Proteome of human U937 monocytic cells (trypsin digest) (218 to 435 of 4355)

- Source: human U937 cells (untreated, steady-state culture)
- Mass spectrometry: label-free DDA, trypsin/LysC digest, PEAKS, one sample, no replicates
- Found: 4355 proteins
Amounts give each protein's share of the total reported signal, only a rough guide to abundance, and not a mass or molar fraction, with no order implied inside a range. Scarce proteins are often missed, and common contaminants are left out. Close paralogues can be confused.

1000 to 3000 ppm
- CD44 – CD44 antigen
- EIF2S1 – Eukaryotic translation initiation factor 2 subunit 1
- ELAVL1 – ELAV-like protein 1
- HNRNPH1 – Heterogeneous nuclear ribonucleoprotein H
- HYOU1 – Hypoxia up-regulated protein 1
- ITGA5 – Integrin alpha-5
- LMNB1 – Lamin-B1
- LONP1 – Lon protease homolog, mitochondrial
- NPC2 – NPC intracellular cholesterol transporter 2
- PLEK – Pleckstrin
- PSMA1 – Proteasome subunit alpha type-1
- PTBP1 – Polypyrimidine tract-binding protein 1
- RPL27 – Large ribosomal subunit protein eL27
- RPL31 – Large ribosomal subunit protein eL31
- S100P – Protein S100-P
- VARS1 – Valine--tRNA ligase

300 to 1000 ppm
- AARS1 – Alanine--tRNA ligase, cytoplasmic
- ABCE1 – ATP-binding cassette sub-family E member 1
- ABCF1 – ATP-binding cassette sub-family F member 1
- ACAA2 – 3-ketoacyl-CoA thiolase, mitochondrial
- ACAT1 – Acetyl-CoA acetyltransferase, mitochondrial
- ACO2 – Aconitate hydratase, mitochondrial
- ACSL4 – Long-chain-fatty-acid--CoA ligase 4
- ACTR3 – Actin-related protein 3
- ADSS2 – Adenylosuccinate synthetase isozyme 2
- AIFM1 – Apoptosis-inducing factor 1, mitochondrial
- ALDH18A1 – Delta-1-pyrroline-5-carboxylate synthase
- ALDOA – Fructose-bisphosphate aldolase A
- ANP32A – Acidic leucine-rich nuclear phosphoprotein 32 family member A
- ANP32B – Acidic leucine-rich nuclear phosphoprotein 32 family member B
- ANXA2 – Annexin A2
- ANXA4 – Annexin A4
- ANXA5 – Annexin A5
- APMAP – Adipocyte plasma membrane-associated protein
- ARHGDIA – Rho GDP-dissociation inhibitor 1
- ARPC2 – Actin-related protein 2/3 complex subunit 2
- ARPC3 – Actin-related protein 2/3 complex subunit 3
- ARPC5 – Actin-related protein 2/3 complex subunit 5
- ATIC – Bifunctional purine biosynthesis protein ATIC
- ATP5F1C – ATP synthase F(1) complex subunit gamma, mitochondrial
- ATP5PB – ATP synthase peripheral stalk subunit b, mitochondrial
- ATP5PO – ATP synthase peripheral stalk subunit OSCP, mitochondrial
- BCLAF1 – Bcl-2-associated transcription factor 1
- BLTP3A – Bridge-like lipid transfer protein family member 3A
- CAND1 – Cullin-associated NEDD8-dissociated protein 1
- CAPN1 – Calpain-1 catalytic subunit
- CAPZA1 – F-actin-capping protein subunit alpha-1
- CBX3 – Chromobox protein homolog 3
- CCT3 – T-complex protein 1 subunit gamma
- CDC37 – Hsp90 co-chaperone Cdc37
- COLGALT1 – Procollagen galactosyltransferase 1
- COPA – Coatomer subunit alpha
- CPNE1 – Copine-1
- CS – Citrate synthase, mitochondrial
- CSK – Tyrosine-protein kinase CSK
- CSTB – Cystatin-B
- DDX3X – ATP-dependent RNA helicase DDX3X
- DEK – Protein DEK
- DHX15 – ATP-dependent RNA helicase DHX15
- DKC1 – H/ACA ribonucleoprotein complex subunit DKC1
- DYNC1H1 – Cytoplasmic dynein 1 heavy chain 1
- EFTUD2 – 116 kDa U5 small nuclear ribonucleoprotein component
- EIF4H – Eukaryotic translation initiation factor 4H
- ELANE – Neutrophil elastase
- ETF1 – Eukaryotic peptide chain release factor subunit 1
- ETFA – Electron transfer flavoprotein subunit alpha, mitochondrial
- ETFB – Electron transfer flavoprotein subunit beta
- FAH – Fumarylacetoacetase
- FDPS – Farnesyl pyrophosphate synthase
- FERMT3 – Fermitin family homolog 3
- FKBP1A – Peptidyl-prolyl cis-trans isomerase FKBP1A
- G3BP1 – Ras GTPase-activating protein-binding protein 1
- GNG5 – Guanine nucleotide-binding protein G(I)/G(S)/G(O) subunit gamma-5
- GOT2 – Aspartate aminotransferase, mitochondrial
- H1-0 – Histone H1.0
- H1-10 – Histone H1.10
- H2AC21 – Histone H2A type 2-B
- HADHB – Trifunctional enzyme subunit beta, mitochondrial
- HAT1 – Histone acetyltransferase type B catalytic subunit
- HNRNPAB – Heterogeneous nuclear ribonucleoprotein A/B
- HNRNPU – Heterogeneous nuclear ribonucleoprotein U
- HPRT1 – Hypoxanthine-guanine phosphoribosyltransferase
- HSD17B10 – 3-hydroxyacyl-CoA dehydrogenase type-2
- HSP90AB4P – Putative heat shock protein HSP 90-beta 4
- HSPA1A – Heat shock 70 kDa protein 1A
- HUWE1 – E3 ubiquitin-protein ligase HUWE1
- IARS1 – Isoleucine--tRNA ligase, cytoplasmic
- ILF2 – Interleukin enhancer-binding factor 2
- ITGA4 – Integrin alpha-4
- KARS1 – Lysine--tRNA ligase
- KHDRBS1 – KH domain-containing, RNA-binding, signal transduction-associated protein 1
- LAMP1 – Lysosome-associated membrane glycoprotein 1
- LARS1 – Leucine--tRNA ligase, cytoplasmic
- LASP1 – LIM and SH3 domain protein 1
- LMAN2 – Vesicular integral-membrane protein VIP36
- LMNB2 – Lamin-B2
- MAPRE1 – Microtubule-associated protein RP/EB family member 1
- MARS1 – Methionine--tRNA ligase, cytoplasmic
- MATR3 – Matrin-3
- MCM2 – DNA replication licensing factor MCM2
- MCM4 – DNA replication licensing factor MCM4
- MCM5 – DNA replication licensing factor MCM5
- MCM7 – DNA replication licensing factor MCM7
- ME2 – NAD-dependent malic enzyme, mitochondrial
- MNDA – Myeloid cell nuclear differentiation antigen
- MTPN – Myotrophin
- MYBBP1A – Myb-binding protein 1A
- NACA – Nascent polypeptide-associated complex subunit alpha, muscle-specific form
- NAMPT – Nicotinamide phosphoribosyltransferase
- NCAPD2 – Condensin complex subunit 1
- NHERF1 – Na(+)/H(+) exchange regulatory cofactor NHE-RF1
- NNT – NAD(P) transhydrogenase, mitochondrial
- NOP56 – Nucleolar protein 56
- NUCB2 – Nucleobindin-2
- NUCKS1 – Nuclear ubiquitous casein and cyclin-dependent kinase substrate 1
- NUP210 – Nuclear pore membrane glycoprotein 210
- OGDH – 2-oxoglutarate dehydrogenase complex component E1
- PA2G4 – Proliferation-associated protein 2G4
- PCK2 – Phosphoenolpyruvate carboxykinase [GTP], mitochondrial
- PDCD4 – Programmed cell death protein 4
- PDCD6IP – Programmed cell death 6-interacting protein
- PECAM1 – Platelet endothelial cell adhesion molecule
- PFDN6 – Prefoldin subunit 6
- PGAM1 – Phosphoglycerate mutase 1
- PGM1 – Phosphoglucomutase-1
- PHB1 – Prohibitin 1
- PKM – Pyruvate kinase PKM
- PLIN3 – Perilipin-3
- PPA1 – Inorganic pyrophosphatase
- PPM1G – Protein phosphatase 1G
- PRDX5 – Peroxiredoxin-5, mitochondrial
- PRKCSH – Glucosidase 2 subunit beta
- PRPF8 – Pre-mRNA-processing-splicing factor 8
- PSAT1 – Phosphoserine aminotransferase
- PSMA2 – Proteasome subunit alpha type-2
- PSMA3 – Proteasome subunit alpha type-3
- PSMA4 – Proteasome subunit alpha type-4
- PSMA5 – Proteasome subunit alpha type-5
- PSMB7 – Proteasome subunit beta type-7
- PSMC2 – 26S proteasome regulatory subunit 7
- PSMC3 – 26S proteasome regulatory subunit 6A
- PSMD3 – 26S proteasome non-ATPase regulatory subunit 3
- PSME1 – Proteasome activator complex subunit 1
- PTGES3 – Prostaglandin E synthase 3
- PYCARD – Apoptosis-associated speck-like protein containing a CARD
- PYGL – Glycogen phosphorylase, liver form
- RAB10 – Ras-related protein Rab-10
- RAB7A – Ras-related protein Rab-7a
- RAC2 – Ras-related C3 botulinum toxin substrate 2
- RPA1 – Replication protein A 70 kDa DNA-binding subunit
- RPL13A – Large ribosomal subunit protein uL13
- RPL24 – Large ribosomal subunit protein eL24
- RPL30 – Large ribosomal subunit protein eL30
- RPL32 – Large ribosomal subunit protein eL32
- RPL35 – Large ribosomal subunit protein uL29
- RPL38 – Large ribosomal subunit protein eL38
- RPL9 – Large ribosomal subunit protein uL6
- RPLP0 – Large ribosomal subunit protein uL10
- RPN2 – Dolichyl-diphosphooligosaccharide--protein glycosyltransferase subunit 2
- RPS15A – Small ribosomal subunit protein uS8
- RPS17 – Small ribosomal subunit protein eS17
- RPS26 – Small ribosomal subunit protein eS26
- RPS27 – Small ribosomal subunit protein eS27
- RSL1D1 – Ribosomal L1 domain-containing protein 1
- RTCB – RNA-splicing ligase RtcB homolog
- RTRAF – RNA transcription, translation and transport factor protein
- RUVBL1 – RuvB-like 1
- RUVBL2 – RuvB-like 2
- S100A4 – Protein S100-A4
- SEPTIN7 – Septin-7
- SERPINB1 – Leukocyte elastase inhibitor
- SERPINB2 – Plasminogen activator inhibitor 2
- SF3A1 – Splicing factor 3A subunit 1
- SF3B2 – Splicing factor 3B subunit 2
- SF3B3 – Splicing factor 3B subunit 3
- SH3BGRL3 – SH3 domain-binding glutamic acid-rich-like protein 3
- SLC25A3 – Solute carrier family 25 member 3
- SLC25A5 – ADP/ATP translocase 2
- SMARCA5 – SWI/SNF-related matrix-associated actin-dependent regulator of chromatin subfamily A member 5
- SMARCC1 – SWI/SNF complex subunit SMARCC1
- SMC3 – Structural maintenance of chromosomes protein 3
- SNRNP200 – U5 small nuclear ribonucleoprotein 200 kDa helicase
- SNRNP70 – U1 small nuclear ribonucleoprotein 70 kDa
- SNRPB – Small nuclear ribonucleoprotein-associated proteins B and B'
- SNRPB2 – U2 small nuclear ribonucleoprotein B''
- SNRPD2 – Small nuclear ribonucleoprotein Sm D2
- SNRPD3 – Small nuclear ribonucleoprotein Sm D3
- SORD – Sorbitol dehydrogenase
- SPN – Leukosialin
- SRM – Spermidine synthase
- SRP9 – Signal recognition particle 9 kDa protein
- SRRM1 – Serine/arginine repetitive matrix protein 1
- SRSF7 – Serine/arginine-rich splicing factor 7
- SUB1 – Activated RNA polymerase II transcriptional coactivator p15
- SUPT16H – FACT complex subunit SPT16
- TCERG1 – Transcription elongation regulator 1
- TIMM44 – Mitochondrial import inner membrane translocase subunit TIM44
- TNKS1BP1 – 182 kDa tankyrase-1-binding protein
- TOP1 – DNA topoisomerase 1
- TOP2A – DNA topoisomerase 2-alpha
- TPP2 – Tripeptidyl-peptidase 2
- TPR – Nucleoprotein TPR
- TRA2B – Transformer-2 protein homolog beta
- TUBA4A – Tubulin alpha-4A chain
- TWF2 – Twinfilin-2
- TXNDC5 – Thioredoxin domain-containing protein 5
- UBE2N – Ubiquitin-conjugating enzyme E2 N
- UGGT1 – UDP-glucose:glycoprotein glucosyltransferase 1
- USP5 – Ubiquitin carboxyl-terminal hydrolase 5
- VASP – Vasodilator-stimulated phosphoprotein
- VDAC3 – Non-selective voltage-gated ion channel VDAC3
- VPS35 – Vacuolar protein sorting-associated protein 35
- WARS1 – Tryptophan--tRNA ligase, cytoplasmic
- WAS – Actin nucleation-promoting factor WAS
- WDR1 – WD repeat-containing protein 1
- WIPF1 – WAS/WASL-interacting protein family member 1
- XPO1 – Exportin-1
- ZYX – Zyxin